Title: FOXO1 inhibition in mouse blastocysts paused for 5 days by mTOR inhibition

Mouse blastocysts were held in a diapause-like state in vitro with the mTOR inhibitor RapaLink-1 for 5 days, with or without the FOXO1 inhibitor AS1842856. FOXO1 is a transcription factor that controls energy balance, and it is needed for embryos to remain viable during pausing.

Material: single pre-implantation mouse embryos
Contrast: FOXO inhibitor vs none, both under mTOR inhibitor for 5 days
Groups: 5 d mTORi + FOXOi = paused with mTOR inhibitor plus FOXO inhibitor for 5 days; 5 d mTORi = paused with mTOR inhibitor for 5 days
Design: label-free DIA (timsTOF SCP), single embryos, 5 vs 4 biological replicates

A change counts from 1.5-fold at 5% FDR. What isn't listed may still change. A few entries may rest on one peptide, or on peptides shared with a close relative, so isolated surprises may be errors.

Of 4197 proteins tested, 126 were higher and 160 lower in “5 d mTORi + FOXOi” than in “5 d mTORi”.

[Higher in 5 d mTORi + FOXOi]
Fn1, Fibronectin [P11276]  4.9x, 5/5 agree
Serpine2, Glia-derived nexin [Q07235]  4.5x, 5/5 agree
Fam25a, Protein FAM25A [Q8CF02]  4.4x, 5/5 agree
Aldh2, Aldehyde dehydrogenase, mitochondrial [P47738]  4.2x, 5/5 agree
Anxa1, Annexin A1 [P10107]  4.1x, 5/5 agree
Amot, Angiomotin [Q8VHG2]  4x, 5/5 agree
Gpa33, Cell surface A33 antigen [Q9JKA5]  3.5x, 4/4 agree
Rhox6, Homeobox protein PSX [O70238]  3.5x, 5/5 agree
Ajuba, LIM domain-containing protein ajuba [Q91XC0]  3.1x, 5/5 agree
Lrrc20, Leucine-rich repeat-containing protein 20 [Q8CI70]  3x, 5/5 agree
Endod1, Endonuclease domain-containing 1 protein [Q8C522]  2.9x, 5/5 agree
Akap12, A-kinase anchor protein 12 [Q9WTQ5]  2.8x, 5/5 agree
Asns, Asparagine synthetase [glutamine-hydrolyzing] [Q61024]  2.7x, 5/5 agree
Slc25a12, Electrogenic aspartate/glutamate antiporter SLC25A12, mitochondrial [Q8BH59]  2.7x, 5/5 agree
Dhrs11, Dehydrogenase/reductase SDR family member 11 [Q3U0B3]  2.7x, 5/5 agree
Hspa2, Heat shock-related 70 kDa protein 2 [P17156]  2.6x, 5/5 agree
Dars2, Aspartate--tRNA ligase, mitochondrial [Q8BIP0]  2.5x, 5/5 agree
Hk1, Hexokinase-1 [P17710]  2.4x, 5/5 agree
Dusp9, Dual specificity protein phosphatase [Q7TNL7]  2.4x, 5/5 agree
Morf4l2, Mortality factor 4-like protein 2 [Q9R0Q4]  2.3x, 5/5 agree
Prrc2b, Protein PRRC2B [Q7TPM1]  2.3x, 5/5 agree
Rpusd2, Pseudouridylate synthase RPUSD2 [Q149F1]  2.3x, 5/5 agree
Ckb, Creatine kinase B-type [Q04447]  2.3x, 5/5 agree
Pdlim4, PDZ and LIM domain protein 4 [P70271]  2.2x, 5/5 agree
Trub1, Pseudouridylate synthase TRUB1 [Q8C0D0]  2.2x, 5/5 agree
Itgav, Integrin alpha-V [P43406]  2.2x, 5/5 agree
Lyrm7, Complex III assembly factor LYRM7 [Q9DA03]  2.2x, 5/5 agree
Krt19, Keratin, type I cytoskeletal 19 [P19001]  2.2x, 5/5 agree
Reep6, Receptor expression-enhancing protein 6 [Q9JM62]  2.2x, 5/5 agree
Ca4, Carbonic anhydrase 4 [Q64444]  2.2x, 5/5 agree
Bdh1, D-beta-hydroxybutyrate dehydrogenase, mitochondrial [Q80XN0]  2.2x, 5/5 agree
Pfkp, ATP-dependent 6-phosphofructokinase, platelet type [Q9WUA3]  2.1x, 5/5 agree
Rhpn2, Rhophilin-2 [Q8BWR8]  2.1x, 5/5 agree
Eno2, Gamma-enolase [P17183]  2.1x, 3/3 agree
Mcrip2, MAPK regulated corepressor interacting protein 2 [Q9CQB2]  2.1x, 5/5 agree
Gusb, Beta-glucuronidase [P12265]  2x, 5/5 agree
Ttc4, Tetratricopeptide repeat protein 4 [Q8R3H9]  2x, 5/5 agree
Nfatc2ip, NFATC2-interacting protein [O09130]  2x, 5/5 agree
Acss1, Acetyl-coenzyme A synthetase 2-like, mitochondrial [Q99NB1]  2x, 5/5 agree
Eno3, Beta-enolase [P21550]  2x, 5/5 agree
Pde6d, Retinal rod rhodopsin-sensitive cGMP 3',5'-cyclic phosphodiesterase subunit delta [O55057]  2x, 5/5 agree
S100a16, Protein S100-A16 [Q9D708]  2x, 5/5 agree
Bcat1, Branched-chain-amino-acid aminotransferase, cytosolic [P24288]  2x, 5/5 agree
Gstp2, Glutathione S-transferase P 2 [P46425]  1.9x, 3/3 agree
Rbpms2, RNA-binding protein with multiple splicing 2 [Q8VC52]  1.9x, 5/5 agree
Irgq, Immunity-related GTPase family Q protein [Q8VIM9]  1.9x, 5/5 agree
Rap2c, Ras-related protein Rap-2c [Q8BU31]  1.9x, 5/5 agree
Pole, DNA polymerase epsilon catalytic subunit A [Q9WVF7]  1.9x, 5/5 agree
Pycr3, Pyrroline-5-carboxylate reductase 3 [Q9DCC4]  1.9x, 5/5 agree
Pde12, 2',5'-phosphodiesterase 12 [Q3TIU4]  1.9x, 5/5 agree
Alad, Delta-aminolevulinic acid dehydratase [P10518]  1.9x, 5/5 agree
Eif2d, Eukaryotic translation initiation factor 2D [Q61211]  1.9x, 5/5 agree
Acyp1, Acylphosphatase-1 [P56376]  1.8x, 5/5 agree
S100a13, Protein S100-A13 [P97352]  1.8x, 5/5 agree
Hip1r, Huntingtin-interacting protein 1-related protein [Q9JKY5]  1.8x, 5/5 agree
Arpc5l, Actin-related protein 2/3 complex subunit 5-like protein [Q9D898]  1.8x, 5/5 agree
Eefsec, Selenocysteine-specific elongation factor [Q9JHW4]  1.8x, 4/4 agree
Sgpp1, Sphingosine-1-phosphate phosphatase 1 [Q9JI99]  1.8x, 5/5 agree
Nradd, Death domain-containing membrane protein NRADD [Q8CJ26]  1.8x, 5/5 agree
Impa2, Inositol monophosphatase 2 [Q91UZ5]  1.8x, 5/5 agree
Timm21, Mitochondrial import inner membrane translocase subunit Tim21 [Q8CCM6]  1.8x, 5/5 agree
Myo18a, Unconventional myosin-XVIIIa [Q9JMH9]  1.8x, 5/5 agree
Mtif2, Translation initiation factor IF-2, mitochondrial [Q91YJ5]  1.8x, 5/5 agree
Prorsd1, Prolyl-tRNA synthetase associated domain-containing protein 1 [Q9D820]  1.7x, 5/5 agree
Nmrk1, Nicotinamide riboside kinase 1 [Q91W63]  1.7x, 5/5 agree
Uqcrq, Cytochrome b-c1 complex subunit 8 [Q9CQ69]  1.7x, 5/5 agree
Lrpprc, Leucine-rich PPR motif-containing protein, mitochondrial [Q6PB66]  1.7x, 5/5 agree
Pgk2, Phosphoglycerate kinase 2 [P09041]  1.7x, 4/4 agree
Ctsb, Cathepsin B [P10605]  1.7x, 5/5 agree
Naa40, N-alpha-acetyltransferase 40 [Q8VE10]  1.7x, 5/5 agree
Pakap, PALM2-AKAP2 fusion protein [O54931]  1.7x, 5/5 agree
Cars1, Cysteine--tRNA ligase, cytoplasmic [Q9ER72]  1.7x, 5/5 agree
Pgk1, Phosphoglycerate kinase 1 [P09411]  1.7x, 5/5 agree
Atp5mg, ATP synthase F(0) complex subunit g, mitochondrial [Q9CPQ8]  1.7x, 5/5 agree
Rars2, Probable arginine--tRNA ligase, mitochondrial [Q3U186]  1.7x, 5/5 agree
Parp1, Poly [ADP-ribose] polymerase 1 [P11103]  1.7x, 5/5 agree
Bhmt, Betaine--homocysteine S-methyltransferase 1 [O35490]  1.7x, 5/5 agree
Pkm, Pyruvate kinase PKM [P52480]  1.6x, 5/5 agree
Atp6ap2, Renin receptor [Q9CYN9]  1.6x, 5/5 agree
Idh2, Isocitrate dehydrogenase [NADP], mitochondrial [P54071]  1.6x, 5/5 agree
Aprt, Adenine phosphoribosyltransferase [P08030]  1.6x, 5/5 agree
Mat2a, S-adenosylmethionine synthase isoform type-2 [Q3THS6]  1.6x, 5/5 agree
Akr7a2, Aflatoxin B1 aldehyde reductase member 2 [Q8CG76]  1.6x, 5/5 agree
Tpd52l2, Tumor protein D54 [Q9CYZ2]  1.6x, 5/5 agree
Cfl1, Cofilin-1 [P18760]  1.6x, 5/5 agree
Nasp, Nuclear autoantigenic sperm protein [Q99MD9]  1.6x, 5/5 agree
Vma22, Vacuolar ATPase assembly protein VMA22 [Q8VE99]  1.6x, 5/5 agree
Nars1, Asparagine--tRNA ligase, cytoplasmic [Q8BP47]  1.6x, 5/5 agree
Cyb5r3, NADH-cytochrome b5 reductase 3 [Q9DCN2]  1.6x, 5/5 agree
Ppp5c, Serine/threonine-protein phosphatase 5 [Q60676]  1.6x, 5/5 agree
Srp68, Signal recognition particle subunit SRP68 [Q8BMA6]  1.6x, 5/5 agree
Nck1, SH2/SH3 adapter protein Nck1 [Q99M51]  1.6x, 5/5 agree
Lonp1, Lon protease homolog, mitochondrial [Q8CGK3]  1.6x, 5/5 agree
Atp5mf, ATP synthase F(0) complex subunit f, mitochondrial [P56135]  1.6x, 5/5 agree
Tars2, Threonine--tRNA ligase, mitochondrial [Q3UQ84]  1.6x, 5/5 agree
Nxf7, Nuclear RNA export factor 7 [Q80SZ6]  1.6x, 5/5 agree
Supv3l1, ATP-dependent RNA helicase SUPV3L1, mitochondrial [Q80YD1]  1.6x, 5/5 agree
Mthfd1l, Monofunctional C1-tetrahydrofolate synthase, mitochondrial [Q3V3R1]  1.6x, 5/5 agree
Ube2k, Ubiquitin-conjugating enzyme E2 K [P61087]  1.6x, 5/5 agree
Pdhx, Pyruvate dehydrogenase protein X component, mitochondrial [Q8BKZ9]  1.6x, 5/5 agree
Aldh18a1, Delta-1-pyrroline-5-carboxylate synthase [Q9Z110]  1.6x, 5/5 agree
Memo1, Protein MEMO1 [Q91VH6]  1.6x, 5/5 agree
Qki, KH domain-containing RNA-binding protein QKI [Q9QYS9]  1.6x, 5/5 agree
Ufl1, E3 UFM1-protein ligase 1 [Q8CCJ3]  1.5x, 5/5 agree
Pnpt1, Polyribonucleotide nucleotidyltransferase 1, mitochondrial [Q8K1R3]  1.5x, 5/5 agree
Taf15, TAF15 RNA polymerase II, TATA box binding protein (TBP)-associated factor [Q8BQ46]  1.5x, 5/5 agree
Creg1, Protein CREG1 [O88668]  1.5x, 5/5 agree
Oxct1, Succinyl-CoA:3-ketoacid coenzyme A transferase 1, mitochondrial [Q9D0K2]  1.5x, 5/5 agree
Ppl, Periplakin [Q9R269]  1.5x, 5/5 agree
Ctps1, CTP synthase 1 [P70698]  1.5x, 5/5 agree
Tomm70, Mitochondrial import receptor subunit TOM70 [Q9CZW5]  1.5x, 5/5 agree
Has1, Hyaluronan synthase 1 [Q61647]  1.5x, 5/5 agree
Sars1, Serine--tRNA ligase, cytoplasmic [P26638]  1.5x, 5/5 agree
Sars2, Serine--tRNA ligase, mitochondrial [Q9JJL8]  1.5x, 5/5 agree
Ankrd17, Ankyrin repeat domain-containing protein 17 [Q99NH0]  1.5x, 5/5 agree
Rpl39, Large ribosomal subunit protein eL39 [P62892]  1.5x, 5/5 agree
Nipsnap1, Protein NipSnap homolog 1 [O55125]  1.5x, 5/5 agree
Trap1, Heat shock protein 75 kDa, mitochondrial [Q9CQN1]  1.5x, 5/5 agree
Hadha, Trifunctional enzyme subunit alpha, mitochondrial [Q8BMS1]  1.5x, 5/5 agree
Mbnl2, Muscleblind-like protein 2 [Q8C181]  1.5x, 5/5 agree
Ankrd13a, Ankyrin repeat domain-containing protein 13A [Q80UP5]  1.5x, 5/5 agree
Gars1, Glycine--tRNA ligase [Q9CZD3]  1.5x, 5/5 agree
Hspa9, Stress-70 protein, mitochondrial [P38647]  1.5x, 5/5 agree

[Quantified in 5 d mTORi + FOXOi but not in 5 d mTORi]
Isg15, Ubiquitin-like protein ISG15 [Q64339]  5/5 replicates
Rhox9, Homeobox protein GPBOX [Q9EQM5]  5/5 replicates
Smad7, Mothers against decapentaplegic homolog 7 [O35253]  4/5 replicates

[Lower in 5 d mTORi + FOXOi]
Amn, Protein amnionless [Q99JB7]  22x, 3/3 agree
Syne3, Nesprin-3 [Q4FZC9]  5.4x, 5/5 agree
Acp3, Prostatic acid phosphatase [Q8CE08]  4.9x, 2/2 agree
Slc44a4, Choline transporter-like protein 4 [Q91VA1]  4.9x, 4/4 agree
Gpcpd1, Glycerophosphocholine phosphodiesterase GPCPD1 [Q8C0L9]  4.5x, 3/3 agree
Timd6, T cell immunoglobulin and mucin domain containing 6 [A0A0B4J1F6]  4.2x, 5/5 agree
Rflnb, Refilin-B [Q5SVD0]  3.8x, 5/5 agree
Pcbd1, Pterin-4-alpha-carbinolamine dehydratase [P61458]  3.8x, 5/5 agree
Gsta1, Glutathione S-transferase A1 [P13745]  3.8x, 5/5 agree
Dab2, Disabled homolog 2 [P98078]  3.5x, 5/5 agree
P4ha1, Prolyl 4-hydroxylase subunit alpha-1 [Q60715]  3.4x, 5/5 agree
Galnt2, Polypeptide N-acetylgalactosaminyltransferase 2 [Q6PB93]  3.1x, 3/3 agree
Sarg, Specifically androgen-regulated gene protein [Q8BI29]  3.1x, 5/5 agree
Gjb3, Gap junction beta-3 protein [P28231]  3x, 2/2 agree
Susd2, Sushi domain-containing protein 2 [Q9DBX3]  3x, 4/4 agree
Hspb1, Heat shock protein beta-1 [P14602]  3x, 5/5 agree
Plod2, Procollagen-lysine,2-oxoglutarate 5-dioxygenase 2 [Q9R0B9]  3x, 5/5 agree
Ckap4, Cytoskeleton-associated protein 4 [Q8BMK4]  2.9x, 5/5 agree
Dnmt3b, DNA (cytosine-5)-methyltransferase 3B [O88509]  2.9x, 5/5 agree
Lrp2, Low-density lipoprotein receptor-related protein 2 [A2ARV4]  2.9x, 5/5 agree
Tyro3, Tyrosine-protein kinase receptor TYRO3 [P55144]  2.8x, 2/2 agree
Reps2, RalBP1-associated Eps domain-containing protein 2 [Q80XA6]  2.8x, 5/5 agree
Lpcat4, Lysophospholipid acyltransferase LPCAT4 [Q6NVG1]  2.8x, 3/3 agree
Eomes, Eomesodermin homolog [O54839]  2.8x, 2/2 agree
Maoa, Amine oxidase [flavin-containing] A [Q64133]  2.7x, 5/5 agree
Gabarapl2, Gamma-aminobutyric acid receptor-associated protein-like 2 [P60521]  2.7x, 5/5 agree
Atp6v0a4, V-type proton ATPase 116 kDa subunit a 4 [Q920R6]  2.6x, 5/5 agree
Glul, Glutamine synthetase [P15105]  2.6x, 5/5 agree
Serpinh1, Serpin H1 [P19324]  2.6x, 5/5 agree
Myadm, Myeloid-associated differentiation marker [O35682]  2.6x, 5/5 agree
Prxl2a, Peroxiredoxin-like 2A [Q9CYH2]  2.5x, 5/5 agree
Csf3r, Granulocyte colony-stimulating factor receptor [P40223]  2.5x, 3/3 agree
Erfe, Erythroferrone [Q6PGN1]  2.5x, 4/4 agree
Tmem59, Transmembrane protein 59 [Q9QY73]  2.4x, 5/5 agree
Rab11fip1, Rab11 family-interacting protein 1 [Q9D620]  2.4x, 5/5 agree
Atxn1, Ataxin-1 [P54254]  2.4x, 5/5 agree
Utf1, Undifferentiated embryonic cell transcription factor 1 [Q6J1H4]  2.3x, 5/5 agree
Cyp51a1, Lanosterol 14-alpha demethylase [Q8K0C4]  2.3x, 5/5 agree
Foxk1, Forkhead box protein K1 [P42128]  2.3x, 5/5 agree
Myo6, Unconventional myosin-VI [Q64331]  2.3x, 5/5 agree
Csrp2, Cysteine and glycine-rich protein 2 [P97314]  2.2x, 5/5 agree
B4galnt3, Beta-1,4-N-acetylgalactosaminyltransferase 3 [Q6L8S8]  2.2x, 5/5 agree
Adam19, Disintegrin and metalloproteinase domain-containing protein 19 [O35674]  2.2x, 5/5 agree
Cnn3, Calponin-3 [Q9DAW9]  2.2x, 5/5 agree
Gtf2a1, Transcription initiation factor IIA subunit 1 [Q99PM3]  2.2x, 4/4 agree
Terf2ip, Telomeric repeat-binding factor 2-interacting protein 1 [Q91VL8]  2.1x, 5/5 agree
Slc28a3, Solute carrier family 28 member 3 [Q9ERH8]  2.1x, 5/5 agree
Nbr1, Next to BRCA1 gene 1 protein [P97432]  2.1x, 4/4 agree
Cnn2, Calponin-2 [Q08093]  2.1x, 5/5 agree
Myo5b, Unconventional myosin-Vb [P21271]  2.1x, 5/5 agree
Uhrf1, E3 ubiquitin-protein ligase UHRF1 [Q8VDF2]  2x, 5/5 agree
Entpd1, Ectonucleoside triphosphate diphosphohydrolase 1 [P55772]  2x, 5/5 agree
Stx7, Syntaxin-7 [O70439]  2x, 5/5 agree
Jarid2, Protein Jumonji [Q62315]  2x, 5/5 agree
Wdr45b, WD repeat domain phosphoinositide-interacting protein 3 [Q9CR39]  2x, 4/4 agree
Flot1, Flotillin-1 [O08917]  2x, 5/5 agree
Wipf1, WAS/WASL-interacting protein family member 1 [Q8K1I7]  2x, 5/5 agree
Dck, Deoxycytidine kinase [P43346]  2x, 5/5 agree
Efnb1, Ephrin-B1 [P52795]  2x, 5/5 agree
H1-3, Histone H1.3 [P43277]  2x, 5/5 agree
Calcoco1, Calcium-binding and coiled-coil domain-containing protein 1 [Q8CGU1]  1.9x, 4/4 agree
Fam136a, Protein FAM136A [Q9CR98]  1.9x, 2/2 agree
Lyn, Tyrosine-protein kinase Lyn [P25911]  1.9x, 5/5 agree
Myo1e, Unconventional myosin-Ie [E9Q634]  1.9x, 5/5 agree
Tpm4, Tropomyosin alpha-4 chain [Q6IRU2]  1.9x, 5/5 agree
Lrpap1, Alpha-2-macroglobulin receptor-associated protein [P55302]  1.9x, 5/5 agree
Pdlim7, PDZ and LIM domain protein 7 [Q3TJD7]  1.9x, 5/5 agree
Krt7, Keratin, type II cytoskeletal 7 [Q9DCV7]  1.9x, 5/5 agree
Plod3, Multifunctional procollagen lysine hydroxylase and glycosyltransferase LH3 [Q9R0E1]  1.9x, 5/5 agree
Csrp1, Cysteine and glycine-rich protein 1 [P97315]  1.9x, 5/5 agree
Snx1, Sorting nexin-1 [Q9WV80]  1.9x, 5/5 agree
Rnf181, E3 ubiquitin-protein ligase RNF181 [Q9CY62]  1.9x, 3/3 agree
Abhd14b, Putative protein-lysine deacylase ABHD14B [Q8VCR7]  1.9x, 5/5 agree
Rcn1, Reticulocalbin-1 [Q05186]  1.9x, 5/5 agree
Atp6v0a1, V-type proton ATPase 116 kDa subunit a 1 [Q9Z1G4]  1.9x, 5/5 agree
Ca2, Carbonic anhydrase 2 [P00920]  1.9x, 3/3 agree
Kdm5a, Lysine-specific demethylase 5A [Q3UXZ9]  1.9x, 4/4 agree
Spryd7, SPRY domain-containing protein 7 [Q3TFQ1]  1.8x, 5/5 agree
Slc2a3, Solute carrier family 2, facilitated glucose transporter member 3 [P32037]  1.8x, 5/5 agree
Mov10, Putative helicase MOV-10 [P23249]  1.8x, 5/5 agree
Prr14, Proline-rich protein 14 [Q7TPN9]  1.8x, 5/5 agree
Satb1, DNA-binding protein SATB1 [Q60611]  1.8x, 5/5 agree
Dppa5a, Developmental pluripotency-associated protein 5A [Q9CQS7]  1.8x, 5/5 agree
Sall4, Sal-like protein 4 [Q8BX22]  1.8x, 5/5 agree
Pygb, Glycogen phosphorylase, brain form [Q8CI94]  1.8x, 5/5 agree
Dnmt3a, DNA (cytosine-5)-methyltransferase 3A [O88508]  1.8x, 5/5 agree
Crym, Ketimine reductase mu-crystallin [O54983]  1.8x, 5/5 agree
Mapk3, Mitogen-activated protein kinase 3 [Q63844]  1.8x, 5/5 agree
Gulp1, PTB domain-containing engulfment adapter protein 1 [Q8K2A1]  1.8x, 5/5 agree
Htra1, Serine protease HTRA1 [Q9R118]  1.8x, 5/5 agree
Rab3il1, Guanine nucleotide exchange factor for Rab-3A [Q8VDV3]  1.8x, 5/5 agree
Ppp1r12c, Protein phosphatase 1 regulatory subunit 12C [Q3UMT1]  1.8x, 5/5 agree
Enpep, Glutamyl aminopeptidase [P16406]  1.8x, 5/5 agree
Tspan8, Tetraspanin-8 [Q8R3G9]  1.8x, 5/5 agree
Dnmt3l, DNA (cytosine-5)-methyltransferase 3-like [Q9CWR8]  1.8x, 5/5 agree
Hras, GTPase HRas [Q61411]  1.8x, 4/4 agree
Marcksl1, MARCKS-related protein [P28667]  1.8x, 5/5 agree
Ccdc85a, Coiled-coil domain-containing protein 85A [Q5SP85]  1.8x, 2/2 agree
Nucb2, Nucleobindin-2 [P81117]  1.7x, 5/5 agree
Nherf4, Na(+)/H(+) exchange regulatory cofactor NHE-RF4 [Q99MJ6]  1.7x, 5/5 agree
Flot2, Flotillin-2 [Q60634]  1.7x, 5/5 agree
Nck2, Cytoplasmic protein NCK2 [O55033]  1.7x, 5/5 agree
Aldh3b2, Aldehyde dehydrogenase family 3 member B2 [E9Q3E1]  1.7x, 5/5 agree
Specc1, Cytospin-B [Q5SXY1]  1.7x, 4/4 agree
Tdrp, Testis development-related protein [Q8C5P7]  1.7x, 5/5 agree
Smap2, Stromal membrane-associated protein 2 [Q7TN29]  1.7x, 5/5 agree
Serpinb6c, Serine (or cysteine) peptidase inhibitor, clade B, member 6c [W4VSP4]  1.7x, 5/5 agree
Cox5b, Cytochrome c oxidase subunit 5B, mitochondrial [P19536]  1.7x, 5/5 agree
Hip1, Huntingtin-interacting protein 1 [Q8VD75]  1.7x, 5/5 agree
Abcd1, ATP-binding cassette sub-family D member 1 [P48410]  1.7x, 5/5 agree
Wnk2, Serine/threonine-protein kinase WNK2 [Q3UH66]  1.7x, 5/5 agree
Pik3c2a, Phosphatidylinositol 4-phosphate 3-kinase C2 domain-containing subunit alpha [Q61194]  1.7x, 5/5 agree
Tpm2, Tropomyosin beta chain [P58774]  1.7x, 4/4 agree
Slc30a1, Proton-coupled zinc antiporter SLC30A1 [Q60738]  1.7x, 5/5 agree
Arih2, E3 ubiquitin-protein ligase ARIH2 [Q9Z1K6]  1.7x, 5/5 agree
P4ha2, Prolyl 4-hydroxylase subunit alpha-2 [Q60716]  1.7x, 5/5 agree
Slc27a4, Long-chain fatty acid transport protein 4 [Q91VE0]  1.7x, 5/5 agree
Atn1, Atrophin-1 [O35126]  1.7x, 5/5 agree
Mprip, Myosin phosphatase Rho-interacting protein [P97434]  1.7x, 5/5 agree
Znf326, DBIRD complex subunit ZNF326 [O88291]  1.7x, 5/5 agree
Abca3, Phospholipid-transporting ATPase ABCA3 [Q8R420]  1.7x, 5/5 agree
Cotl1, Coactosin-like protein [Q9CQI6]  1.7x, 5/5 agree
Cuta, Protein CutA [Q9CQ89]  1.7x, 5/5 agree
Prxl2b, Prostamide/prostaglandin F synthase [Q9DB60]  1.7x, 5/5 agree
Sorbs1, Sorbin and SH3 domain-containing protein 1 [Q62417]  1.7x, 5/5 agree
Slc22a5, Organic cation/carnitine transporter 2 [Q9Z0E8]  1.7x, 5/5 agree
Bsg, Basigin [P18572]  1.7x, 5/5 agree
Txndc12, Thioredoxin domain-containing protein 12 [Q9CQU0]  1.6x, 5/5 agree
Ndrg1, Protein NDRG1 [Q62433]  1.6x, 5/5 agree
Rreb1, Ras-responsive element-binding protein 1 [Q3UH06]  1.6x, 5/5 agree
Klf5, Krueppel-like factor 5 [Q9Z0Z7]  1.6x, 5/5 agree
Cyth2, Cytohesin-2 [P63034]  1.6x, 5/5 agree
Serpinb6, Serpin B6 [Q60854]  1.6x, 5/5 agree
Glipr2, Golgi-associated plant pathogenesis-related protein 1 [Q9CYL5]  1.6x, 5/5 agree
Sipa1l2, Signal-induced proliferation-associated 1-like protein 2 [Q80TE4]  1.6x, 5/5 agree
Cdk1, Cyclin-dependent kinase 1 [P11440]  1.6x, 5/5 agree
Tinagl1, Tubulointerstitial nephritis antigen-like [Q99JR5]  1.6x, 5/5 agree
Itsn2, Intersectin-2 [Q9Z0R6]  1.6x, 5/5 agree
Bola1, BolA-like protein 1 [Q9D8S9]  1.6x, 5/5 agree
Trappc1, Trafficking protein particle complex subunit 1 [Q5NCF2]  1.6x, 5/5 agree
Anxa6, Annexin A6 [P14824]  1.6x, 5/5 agree
Ndufs5, NADH dehydrogenase [ubiquinone] iron-sulfur protein 5 [Q99LY9]  1.6x, 5/5 agree
Erbin, Erbin [Q80TH2]  1.6x, 5/5 agree
Tjp2, Tight junction protein 2 [Q9Z0U1]  1.6x, 5/5 agree
Tuft1, Tuftelin [O08970]  1.6x, 5/5 agree
Actn1, Alpha-actinin-1 [Q7TPR4]  1.6x, 5/5 agree
Rbpms, RNA-binding protein with multiple splicing [Q9WVB0]  1.6x, 5/5 agree
Rnps1, RNA-binding protein with serine-rich domain 1 [Q99M28]  1.6x, 5/5 agree
Yipf4, Protein YIPF4 [Q8C407]  1.6x, 5/5 agree
Myo1d, Unconventional myosin-Id [Q5SYD0]  1.6x, 5/5 agree
Prps1, Ribose-phosphate pyrophosphokinase 1 [Q9D7G0]  1.5x, 5/5 agree
Nid1, Nidogen-1 [P10493]  1.5x, 5/5 agree
Pfkl, ATP-dependent 6-phosphofructokinase, liver type [P12382]  1.5x, 5/5 agree
Syf2, Pre-mRNA-splicing factor SYF2 [Q9D198]  1.5x, 5/5 agree
Tbc1d15, TBC1 domain family member 15 [Q9CXF4]  1.5x, 5/5 agree
Fabp3, Fatty acid-binding protein, heart [P11404]  1.5x, 5/5 agree
Gm2a, Ganglioside GM2 activator [Q60648]  1.5x, 5/5 agree
Nmes1, Normal mucosa of esophagus-specific gene 1 protein [Q810Q5]  1.5x, 5/5 agree
Hmgcs1, Hydroxymethylglutaryl-CoA synthase, cytoplasmic [Q8JZK9]  1.5x, 4/4 agree
Ttf1, Transcription termination factor 1 [Q62187]  1.5x, 5/5 agree

Endocytic receptors typical of the primitive endoderm lineage drop sharply with FOXO1 inhibition: amnionless falls about 22-fold, and megalin (Lrp2) and Dab2 are also lower. The trophectoderm factor Eomes and Dnmt3b are reduced, while fibronectin and annexin A1 rise. The inhibitor may act on targets other than FOXO1.